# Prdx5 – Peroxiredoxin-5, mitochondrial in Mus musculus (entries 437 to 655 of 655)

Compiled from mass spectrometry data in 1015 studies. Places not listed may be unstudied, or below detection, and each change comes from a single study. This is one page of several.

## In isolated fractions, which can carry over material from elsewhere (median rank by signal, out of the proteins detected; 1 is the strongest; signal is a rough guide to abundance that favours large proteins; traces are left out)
* cortical cultures, culture medium: rank 220 of 2500 (1 study)
* embryonic fibroblasts, cytoplasm: rank 200 of 2000 (1 study)
* retina photoreceptor segments, photoreceptor segments: rank 250 of 3000 (1 study)
* gastrocnemius muscle, soluble fraction: rank 300 of 4300 (1 study)
* brain microvessels, microvascular fragments: rank 440 of 9100 (1 study)
* prefrontal cortex, synaptic membranes: rank 260 of 3100 (1 study)
* brown adipose tissue, mitochondria: rank 160 of 1100 (7 studies, 74 to 200)
* bone marrow-derived dendritic cells, phagosomes: rank 220 of 2300 (1 study)
* bone marrow c-Kit+ cells, culture medium: rank 160 of 1000 (1 study)
* lung, insoluble fraction: rank 230 of 2000 (1 study)
* bone marrow-derived macrophages, extracellular vesicles: rank 160 of 830 (1 study)
* primary hepatocytes, insoluble fraction: rank 260 of 2200 (1 study)
* brain, myelin: rank 140 of 640 (5 studies, 28 to 460)
* brain, extracellular vesicles: rank 230 of 1700 (4 studies, 68 to 490)
* lung, extracellular vesicles: rank 300 of 2600 (1 study)
* brain endothelial cells, culture medium: rank 260 of 2000 (1 study)
* mesothelial cells, cytosol: rank 400 of 4200 (1 study)
* bone marrow-derived macrophages, culture medium: rank 220 of 1200 (1 study)
* cerebral cortex, synaptic membranes: rank 210 of 1100 (1 study)
* striatum synaptosomes, synaptosomes: rank 320 of 2500 (1 study)
* brain, nucleus: rank 360 of 3100 (1 study)
* triceps brachii muscle, soluble fraction: rank 170 of 720 (1 study)
* MIN6 cells, culture medium: rank 210 of 1100 (1 study)
* striatum, crude synaptosomes: rank 200 of 830 (1 study)
* frontal cortex, synaptosomes: rank 380 of 3000 (1 study)
* embryonic fibroblasts, culture medium: rank 330 of 2300 (2 studies, 280 to 390)
* 4T1 cells, extracellular vesicles: rank 230 of 1100 (1 study)
* MH-S cells, extracellular vesicles: rank 470 of 4300 (1 study)
* embryonic fibroblasts, membranes: rank 440 of 3700 (1 study)
* pancreatic cancer cells, culture medium: rank 400 of 2800 (1 study)
* primary myoblasts, cytoplasm: rank 500 of 3800 (1 study)
* reprogrammed hepatocytes, culture medium: rank 330 of 1700 (1 study)
* dermal microvascular endothelial cells, extracellular vesicles: rank 470 of 3300 (1 study)
* splenic dendritic cells, intracellular compartment: rank 310 of 1500 (1 study)
* blood serum, VLDL: rank 260 of 960 (1 study)
* hippocampus, FACS-sorted mossy fiber synaptosomes: rank 420 of 2400 (1 study)
* skeletal muscle, cytosol: rank 320 of 1500 (1 study)
* intestinal organoids, mitochondria: rank 440 of 2700 (1 study)
* brain, membranes: rank 530 of 3700 (4 studies, 33 to 980)
* spinal cord, insoluble fraction: rank 560 of 3800 (1 study)
* heart, decellularized extracellular matrix: rank 490 of 2600 (1 study)
* liver, post-nuclear supernatant: rank 600 of 3800 (1 study)
* hippocampus, synaptic membranes: rank 530 of 2900 (1 study)
* hippocampus, autophagic vesicles: rank 420 of 1800 (1 study)
* heart left ventricle, soluble fraction: rank 620 of 3800 (1 study)
* bone marrow-derived macrophages, phagosomes: rank 470 of 2100 (1 study)
* 8661 pancreatic cancer cells, culture medium: rank 530 of 2600 (1 study)
* liver, extracellular vesicles: rank 380 of 1400 (1 study)
* cerebral cortex, synaptic fraction: rank 430 of 1700 (1 study)
* retina, membranes: rank 700 of 4200 (1 study)
* iKras PDAC cells, RNA-bound proteins (OOPS interface): rank 670 of 2600 (1 study)
* 9091 pancreatic cancer cells, culture medium: rank 700 of 2700 (1 study)
* retina outer nuclear layer, outer nuclear layer: rank 770 of 3200 (1 study)
* GT1-7 cells, mitochondria: rank 830 of 3400 (1 study)
* stem cells, chromatin: rank 1000 of 4300 (1 study)
* liver, extracellular matrix: rank 830 of 2800 (1 study)
* embryonic stem cells, nucleus: rank 1000 of 4200 (1 study)
* pancreas, soluble fraction: rank 1000 of 4000 (1 study)

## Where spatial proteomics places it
* mitochondrion: cortical neurons, E14TG2a cells, RAW264.7 cells

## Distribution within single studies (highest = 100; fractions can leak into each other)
* kidney mitochondria 100, heart mitochondria 68, brown adipose tissue mitochondria 37, liver mitochondria 35
* 2-cell embryo 100, 8-cell embryo 99, 1-cell embryo 95, metaphase II oocytes 94, down to blastocyst 40
* podocytes 100, mesangial cells 87, glomerular endothelial cells 30
* kidney 100, heart 50, liver 46, telencephalon 40, down to spleen 24
* kidney 100, liver 39, brain 30
* kidney 100, lung 36, spleen 8, thymus 6
* 4-cell embryo 100, morula 91, late 2-cell embryo 91, 8-cell embryo 88, down to blastocyst 42
* cultured microglia 100, microglia 52, BV-2 cells 21
* kidney 100, liver 27, brain 24
* kidney 100, heart 94, brain 37, gonadal adipose tissue 36, down to small intestine 6
* dorsal spinal cord 100, sciatic nerve 62, paw skin 48, dorsal root ganglion 37
* fractions of neural stem cells: cytosol 100, whole 79, nucleus 33
* fractions of 4T1 cells: motile vesicles 100, blebbisomes 70, 2800 g pellet 61, large extracellular vesicles 56, down to small extracellular vesicles 19

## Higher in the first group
* 3T3-L1 adipocytes differentiated in culture; Lactobacillus reuteri lysate vs untreated, day 8 of differentiation: 1.6x (n=4)
* secreted proteins in concentrated culture supernatant of mouse 9091 pancreatic cancer cells; trametinib plus nintedanib (3 days) vs untreated: 2.7x (n=3)
* secreted proteins in concentrated culture supernatant of mouse 9091 pancreatic cancer cells; trametinib plus nintedanib (7 days) vs untreated: 2.6x (n=3)
* aorta segments of adult male Apoe-/- mice; angiotensin II infusion vs saline: 1.5x (n=48)
* primary B cells from mouse lymph nodes, activated in culture; rapamycin vs no rapamycin, both with anti-IgM + anti-CD40 + IL-4: 1.6x (n=3)
* mouse Ba/F3 cells expressing FLT3-ITD with the insertion in the juxtamembrane domain; quizartinib (24 h) vs untreated: 1.6x (n=4)
* biceps femoris muscle of young mice; voluntary wheel running vs sedentary, male mice at ZT4: 1.6x (n=3)
* biceps femoris muscle of young mice; voluntary wheel running vs sedentary, female mice at ZT4: 1.6x (n=3)
* biceps femoris muscle of young mice; voluntary wheel running vs sedentary, female mice at ZT16: 1.6x (n=3)
* blood plasma of haptoglobin-knockout mice; 12 days after Trypanosoma brucei brucei infection vs before infection, in haptoglobin-knockout mice: 2.6x (n=3)
* bone marrow-derived macrophages from mice; LPS (24 h) vs untreated, wild type: 2.6x (n=3)
* bone marrow-derived macrophages from mice; LPS (48 h) vs untreated, wild type: 4.4x (n=3)
* conditioned medium (secretome) of cultured wild-type mouse bone marrow-derived macrophages; M1 polarisation vs M0, wild-type macrophages: 1.6x (n=4)
* bone marrow-derived macrophages differentiated in vitro with M-CSF from C57BL/6J mice; LPS (10 ng/ml, 24 h) vs untreated: 1.6x (n=4)
* bone marrow-derived macrophages from C57BL/6 mice differentiated in culture with M-CSF; LPS and IFN-gamma (M1-like) vs IL-4 (M2-like) polarisation: 2.5x (n=3)
* bone marrow-derived macrophages from C57BL/6 mice differentiated in culture with M-CSF; PGN4.9 nanoadjuvant vs no nanoadjuvant, in IL-4-polarised macrophages: 1.9x (n=3)
* sorted CD45-intermediate B220-intermediate IgM-negative pro- and pre-B cell precursors from bone marrow of mice; leukemia with heterozygous mutant IL7R vs control pro/pre-B cells: 3.3x (n=3)
* brain of C57BL/6J mice; 4 weeks vs 1 week of age: 3x (n=9)
* bronchoalveolar lavage fluid of mice; LPS (48 h) vs unchallenged, wild type mice: 1.6x
* cerebellum of adult mice; insulin glargine vs vehicle, in Atm knockout: 1.5x (n=3)
* mouse E14 embryonic stem cells; mTOR inhibitor (48 h) vs untreated: 1.6x (n=3)
* gastrocnemius muscle of adult male mice; COX10 knockout vs wild type: 2.1x (n=3)
* neutrophils differentiated from mouse Hoxb8 cells for 4 days vs mouse Hoxb8 cell-derived progenitors, before differentiation; day 4 neutrophils vs day 0 progenitors, control cells: 15x (n=3)
* immortalized adult-derived mouse microglial (IMG) cells; LPS (24 h) vs untreated, in wild type cells: 3.3x (n=3)
* immortalized adult-derived mouse microglial (IMG) cells; LPS (24 h) vs untreated, in Kdm5b knockout cells: 2.9x (n=3)
* immortalized bone-marrow-derived macrophages from mice; Pam3CSK4 (100 ng/mL, 6 h) vs untreated: 2.6x (n=3)
* immortalized bone-marrow-derived macrophages from mice; extracellular Kdo2-lipid A (1 ng/mL, 24 h) vs untreated: 2.6x (n=3)
* immortalized bone-marrow-derived macrophages from mice; transfected Kdo2-lipid A (1 ng/mL, 24 h) vs untreated: 2x (n=3)
* immortalized bone-marrow-derived macrophages from mice; Pam3CSK4 priming then transfected Kdo2-lipid A vs untreated: 3.2x (n=3)
* immortalized bone-marrow-derived macrophages from mice; Pam3CSK4 priming then transfected lipid IVa vs untreated: 1.9x (n=3)
* mini-gut organoids grown from mouse Lgr5+ intestinal stem cells in Matrigel; differentiated enterocyte-like state (Wnt inhibition with IWP-2) vs crypt-like state (Wnt stimulation with CHIR99021): 2.2x (n=3)
* mini-gut organoids grown in Matrigel from mouse Lgr5+ intestinal stem cells; differentiated (Wnt inhibition, IWP-2) vs crypt-like (Wnt stimulation, CHIR99021): 2.2x (n=3)
* small intestinal organoids from VillinCreER T2 Cdk8 flox/flox Cdk19 knockout mice; 4-OHT-induced Cdk8 deletion (Cdk8/19 knockout) vs ethanol vehicle: 1.6x (n=3)
* kidney of C57BL/6J mice; 4 weeks vs 1 week of age: 4.3x (n=10)
* whole lenses of postnatal day 1 C57BL/6J mice vs whole lenses of embryonic day 15.5 C57BL/6J mice; postnatal day 1 vs embryonic day 15.5, wild type: 1.5x (n=3)
* whole lenses of postnatal day 30 C57BL/6J mice vs whole lenses of postnatal day 1 C57BL/6J mice; postnatal day 30 vs postnatal day 1, wild type: 2.5x (n=3)
* liver of C57BL/6J mice; 4 weeks vs 1 week of age: 1.5x (n=10)
* cytoplasmic fraction of livers from 3-month-old C57BL/6 mice; hepatocyte-specific Atg7 knockout vs control: 1.8x
* lung of adult male C57BL/6 mice; LPS plus insulin vs saline control: 1.6x (n=3)
* lung tissue of mice; bleomycin vs saline, in Vcan heterozygous mice: 1.5x (n=3)
* mouse macrophages in culture; Neisseria OMVs (50 µg/mL, 24 h) vs PBS: 3.1x (n=3)
* macrophages differentiated in culture from mouse Hoxb8 progenitors with M-CSF; poly(I:C) (10 µg/ml, 24 h) vs untrained: 1.5x (n=4)
* cultured primary mouse mast cells; IgE, IL-4 and IL-33 vs untreated: 1.7x (n=4)
* matrix vesicles isolated from extracellular matrix of MC3T3-E1 mouse osteoblast cultures; day 21 vs day 7 of osteogenic differentiation: 1.6x (n=3)
* purified monocytic myeloid-derived suppressor cells differentiated ex vivo from bone marrow of C57BL/6 mice vs ex vivo differentiated bone marrow-derived myeloid cells of C57BL/6 mice cultured in B16F0-MCSF conditioned medium; monocytic MDSC vs TAM: 4.1x (n=3)
* neocortex lysate of CD-1 mice; E15.5 vs E14: 1.8x (n=3)
* oocytes isolated from mouse ovaries; postnatal day 5 vs day 2: 1.8x (n=6)
* oocytes isolated from mouse ovaries; postnatal day 21 vs day 15: 1.7x (n=6)
* mouse RAW264.7 macrophage cell line; IFN-γ and LPS (24 h) vs untreated: 3x (n=3, technical repeats)
* serum-free culture medium (secretome) of mouse RAW264.7 macrophages; repeated LPS stimulation (LPS-tolerant) vs untreated: 2.9x (n=4)
* serum-free culture medium (secretome) of mouse RAW264.7 macrophages; repeated LPS stimulation (LPS-tolerant) vs single LPS stimulation: 3.2x (n=4)
* phagosomes isolated from RAW264.7 mouse macrophages; IFN-γ activation vs resting: 4.4x (n=3)
* RAW264.7-Dox-Cas9 mouse macrophage cells with Cas9 induced by doxycycline; LPS vs untreated, in ROSA control knockout cells: 2x (n=3)
* back skin of mice; old vs young: 1.3x (n=4)
* spleen of C57BL/6J mice; 4 weeks vs 1 week of age: 1.6x (n=10)
* superior mesenteric artery of 14-week-old mice; smooth muscle-specific LRP1 knockout vs wild type: 3.4x (n=4)
* tears of adult male mice; corneal abrasion (18 h) vs basal, in Pax6+/- mutant mice: 2.1x (n=5)
* visceral white adipose tissue of adult male C57BL/6 mice; high-fat diet in low responders vs control diet: 1.5x (n=6)

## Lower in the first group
* conditioned medium of lethally irradiated mouse 3T3-J2 fibroblast feeder cells; low-quality vs standard-quality feeder layer, medium at 6 h: 2.2x (n=3)
* primary B cells from mouse lymph nodes, activated in culture; LPS + IL-4 stimulation vs naive: 2.7x (n=3)
* primary B cells from mouse lymph nodes; activated vs naive: 2.3x (n=3)
* CD19+ B cells sorted from lymph nodes of adult C57BL/6 mice; LPS and IL-4 (24 h) vs naive: 2.6x (n=3)
* B cells purified from lymph nodes of adult C57BL/6 mice; anti-CD40 (40 h) vs naive: 1.5x (n=3)
* B cells purified from lymph nodes of adult C57BL/6 mice; anti-CD40 + IL-4 (40 h) vs naive: 3.6x (n=3)
* B cells purified from lymph nodes of adult C57BL/6 mice; anti-IgM (40 h) vs naive: 3.6x (n=3)
* B cells purified from lymph nodes of adult C57BL/6 mice; anti-IgM + anti-CD40 (40 h) vs naive: 3.6x (n=3); this study has 2 more such comparisons
* blastocysts from C57BL/6J female x PWK/PhJ male mice, cultured in vitro from 8-cell embryos vs full-grown oocytes of C57BL/6J female mice; blastocyst vs full-grown oocyte: 2.4x (n=2)
* FACS-sorted blood progenitor cells from mice; GATA-2 -77 enhancer mutant vs wild type: 2.5x (n=3)
* Ly6C-high CD11b-low monocytes (homeostatic osteoclast precursors) sorted from bone marrow of mice; chronic inflammation vs control, in CD11b-low precursors: 1.6x (n=4)
* myelin purified from brains of mice; Fa2h knockout vs wild type, at 13 months of age: 1.3x (n=3)
* activated CD8+ T cells from mice; NAE1 knockout vs wild type: 2x (n=4)
* CD8+ T cells from wild-type mice; CD3/CD28 stimulation for 48 h vs not stimulated, Foxk1 knockout: 3.6x (n=4)
* cochleae of male BALB/c mice vs cochleae of adult male BALB/c mice; neonatal vs normal-hearing adult: 1.8x (n=3)
* EpCAM+ colonic epithelial cells sorted from distal colon of C57BL/6 mice; wild-type C. rodentium-attached cells (6 dpi) vs uninfected: 2.1x (n=3)
* EpCAM+ colonic epithelial cells sorted from distal colon of C57BL/6 mice; CRM12 C. rodentium-attached cells (6 dpi) vs uninfected: 1.8x (n=3)
* astrocytes cultured from postnatal cerebral cortex of C57BL/6J mice; EGF + bFGF vs bFGF alone (10-day culture): 1.6x (n=4)
* in vitro activated cytotoxic T lymphocytes from mouse, maintained in IL-2; Usp30 knockout vs wild type, IL-2 maintained: 2x (n=4)
* in vitro activated cytotoxic T lymphocytes from mouse, maintained in IL-2; Usp30 knockout vs wild type, both restimulated with anti-CD3 for 4.5 h: 1.9x (n=4)
* in vitro activated cytotoxic T lymphocytes from mouse, maintained in IL-2; Usp30 knockout vs wild type, both restimulated with anti-CD3 for 4.5 h plus cycloheximide: 2x (n=4)
* mouse embryonic fibroblasts and early iPSC colonies during reprogramming with Yamanaka factors; day 3 vs day 0 of reprogramming, wild-type: 1.9x (n=3)
* epididymal visceral white adipose tissue of mice; 8 weeks high-fat diet vs 8 weeks regular chow: 1.8x (n=5)
* epididymal visceral white adipose tissue of mice; 4 weeks high-fat diet then 4 weeks chow vs 8 weeks regular chow: 1.7x (n=5)
* mouse embryonic stem cell-derived gastruloids; 48 h vs 0 h: 1.6x (n=3)
* mouse embryonic stem cell-derived gastruloids; 72 h vs 0 h: 1.8x (n=3)
* mouse embryonic stem cell-derived gastruloids; 96 h vs 0 h: 1.6x (n=3)
* hearts of 26-day-old Bud23 fl/fl mice; Bud23 knockout (Mck-Cre) vs Cre-negative littermate control: 1.8x (n=3)
* NP-40 soluble fraction of left ventricles of 14-17 week old mice; Rbm20 R636Q knock-in vs wild type: 1.4x (n=6)
* immortalized bone-marrow-derived macrophages from mice; extracellular lipid IVa vs extracellular Kdo2-lipid A (1 ng/mL, 24 h): 2.7x (n=3)
* immortalized mouse macrophages (wild type); LPS (6 h) vs untreated: 1.8x (n=3)
* immortalized mouse macrophages with CRISPR MARCKS knockout; LPS (6 h) vs untreated, in MARCKS knockout cells: 1.6x (n=3)
* intestinal epithelial cells isolated from the colon of mice; wild-type Citrobacter rodentium infection vs uninfected: 2x (n=2)
* kidney of adult mice; unilateral ureteral obstruction vs sham operation: 3.4x (n=5)
* leukemia stem cell-enriched GFP+Kit+ bone marrow cells from mice transplanted with LSK cells transduced with an oncogene; AML1-ETO-driven vs MLL-AF9-driven leukemia: 3x (n=4)
* liver of male C57BL/6 mice; CCl4 vs olive oil control: 1.5x (n=3)
* liver of LAP-tTA/tetO-MYC mice; MYC-driven hepatocellular carcinoma (MYC on) vs normal liver (MYC off): 5.9x (n=9)
* naive CD4+ T cells purified from spleens of mice; 24 h activation with anti-CD3/CD28 vs resting, young mice: 2.2x (n=3)
* right ventricle of mice; Pkp2 conditional knockout vs control: 1.5x (n=5)
* flow-sorted splenic CD4+ T cells from Plasmodium chabaudi-infected mice at day 6 of infection; activated (CD11a-positive) vs control (CD11a-negative) CD4+ T cells, in wild-type mice: 1.9x (n=3)
* flow-sorted splenic CD4+ T cells from Plasmodium chabaudi-infected mice at day 6 of infection; activated (CD11a-positive) vs control (CD11a-negative) CD4+ T cells, in P2rx7 knockout mice: 2.5x (n=3)
* synaptic membrane fraction from striatum of mice; glutamatergic neuron-specific Fbxo7 knockout vs wild type: 2x (n=3)

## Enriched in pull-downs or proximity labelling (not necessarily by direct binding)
* pull-downs with anti-gephyrin or control binders from cortex and hippocampus lysates of adult C57BL/6J mice vs pull-downs with control IgG from cortex and hippocampus lysates of adult C57BL/6J mice; anti-gephyrin antibody 3B11 pull-down vs control IgG pull-down: 7.6x (n=3, technical repeats)
* pull-downs with anti-gephyrin or control binders from cortex and hippocampus lysates of adult C57BL/6J mice; anti-gephyrin DARPin-hFc 27F3 pull-down vs control DARPin E3_5-hFc pull-down: quantified only in DARPin 27F3 (n=3, technical repeats)
* pull-downs with anti-gephyrin or control binders from cortex and hippocampus lysates of adult C57BL/6J mice; anti-gephyrin DARPin-hFc 27G2 pull-down vs control DARPin E3_5-hFc pull-down: quantified only in DARPin 27G2 (n=3, technical repeats)
* APEX2 proximity-labelling streptavidin pull-downs from mouse C2C12 myoblasts; Twinkle-APEX2 vs empty vector: quantified only in Twinkle-APEX2 (n=3)
* APEX2 proximity-labelling streptavidin pull-downs from mouse C2C12 myoblasts; Twinkle-K320E-APEX2 vs empty vector: quantified only in K320E-APEX2 (n=3)
* streptavidin pull-downs from biotin-labelled mouse IMCD3 cells; cilia-targeted BioID2 vs BioID2 alone, both wild type: 2x (n=6, technical repeats)
* pull-downs from nucleoplasmic fractions of livers of wild-type mice vs pull-downs from pooled nucleoplasmic and nucleolar fractions of livers of wild-type mice; BMAL1 pull-down vs IgG, nucleoplasmic fraction at ZT8: 6x (n=4)
* pull-downs from nucleoplasmic fractions of livers of wild-type mice vs pull-downs from pooled nucleoplasmic and nucleolar fractions of livers of wild-type mice; BMAL1 pull-down vs IgG, nucleoplasmic fraction at ZT20: 2.7x (n=4)

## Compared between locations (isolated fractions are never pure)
* extracellular vesicles from mouse 4T1 breast cancer cells; MoVes vs small EVs: 5.6x higher (n=3)
* Mus musculus bone marrow monocytes; CD11b-high vs CD11b-low precursors, both from control mice: 1.8x higher (n=4)
* Mus musculus brain; MDVs vs parental mitochondria, PINK1 wild-type: 2.3x higher (n=3)
* Mus musculus brain; MDVs vs parental mitochondria, PINK1 knockout: 2.4x higher (n=3)
* Mus musculus; brain capillary fraction vs whole brain lysate: 2x lower (n=4)
* Mus musculus; isolated brain endothelial cells vs full brain tissue: 1.7x lower (n=4)
* Mus musculus synaptic membranes; cerebellum vs hippocampus, males: 1.9x higher (n=4)
* Mus musculus; GFP-positive interneurons vs GFP-negative cells, both from sham mice: 1.6x lower (n=6)
* Mus musculus; GFP-positive interneurons vs GFP-negative cells, both sham: 2x lower (n=6)
* Mus musculus; dorsal spinal cord vs dorsal root ganglia: 2.7x higher (n=6)
* Mus musculus mitochondria; heart vs brown adipose tissue: 2x higher (n=5)
* Mus musculus mitochondria; heart vs skeletal muscle mitochondria, fed: 1.5x higher (n=5)
* Mus musculus; heart vs skeletal muscle: 1.5x higher (n=4)
* Mus musculus; villi vs crypts, both pair-fed: 2x higher (n=7)
* Mus musculus mitochondria; kidney vs liver: 2.6x higher (n=5)
* Mus musculus ribosomes; kidney vs liver: quantified only in Kidney (n=4)
* Mus musculus; kidney vs brain: 3.3x higher (n=2)
* Mus musculus; kidney vs brain: 4.1x higher (n=2)
* Mus musculus nuclear extract; kidney vs liver, ZT4: 4.9x higher (n=3)
* Mus musculus nuclear extract; kidney vs liver, ZT7: 6.1x higher (n=3)
* Mus musculus nuclear extract; kidney vs liver, ZT10: 2.1x higher (n=3)
* Mus musculus; Lgr5-high cells vs Lgr5-low cells: 2.7x lower (n=12)
* Mus musculus mitochondria; liver vs heart: 1.9x lower (n=5)
* Mus musculus; liver vs kidney: 2.2x lower (n=4)
* Mus musculus liver; pericentric heterochromatin vs whole nuclei, liver: quantified only in liver nuclei (n=3)
* Mus musculus; lung vs kidney: 3.2x lower (n=3)
* Mus musculus nuclear extract; lung vs liver, ZT10: 3.7x lower (n=3)
* Mus musculus; mesangial cells vs endothelial cells: 2.6x higher (n=5)
* mouse neural stem cells; nucleus vs whole cell input: 2.4x lower (n=4)
* mouse neural stem cells; nucleus vs cytosol: 3x lower (n=4)
* Mus musculus; sorted mast cells vs total peritoneal exudate cells: 2.1x lower (n=6)
* Mus musculus; pDC vs cDC1: 2.2x higher (n=4)
* Mus musculus; pDC vs cDC2: 8.2x higher (n=4)
* Mus musculus; podocytes vs endothelial cells: 2.4x higher (n=5)
* Mus musculus; outer nuclear layer vs photoreceptor segments, in control mice: 3.9x lower (n=6)
* heart tissue of mice; right atrium vs right ventricle: 1.9x lower (n=3)
* Mus musculus T-cell blasts; TIS vs parental cell lysate: 1.5x lower (n=3)
* Mus musculus T-cell blasts; exosomes vs parental cell lysate: 6.5x lower (n=3)
* Mus musculus; thymus vs spleen: 1.6x lower (n=3)